== 6-phosphofructokinase type A (PFMK) in Sus scrofa [Q1HL06] ==

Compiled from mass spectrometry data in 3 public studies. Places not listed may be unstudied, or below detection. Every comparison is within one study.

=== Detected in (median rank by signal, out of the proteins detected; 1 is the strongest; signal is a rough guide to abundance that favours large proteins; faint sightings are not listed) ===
- heart	rank 77 of 1400 (1 study)
- vocal fold	rank 140 of 1600 (1 study)
- artery	rank 620 of 2100 (1 study)
- small intestine submucosa	rank 660 of 1300 (1 study)